Large ribosomal subunit protein uL11 (rplK) in Helicobacter pylori

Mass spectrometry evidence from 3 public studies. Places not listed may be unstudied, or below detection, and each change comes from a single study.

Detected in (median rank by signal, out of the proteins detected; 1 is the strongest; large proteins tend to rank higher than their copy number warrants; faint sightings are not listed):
• cultured cells — rank 99 of 1100 (3 studies, 41 to 200)

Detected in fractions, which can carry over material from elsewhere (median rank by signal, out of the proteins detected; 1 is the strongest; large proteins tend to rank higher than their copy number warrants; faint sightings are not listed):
• cultured cells, shaving supernatant — rank 48 of 800 (1 study)

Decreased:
• shaving supernatant of live Helicobacter pylori strain J99 cells; trypsin shaving vs no trypsin, 30 min, unfixed cells: 1.6x (n=4)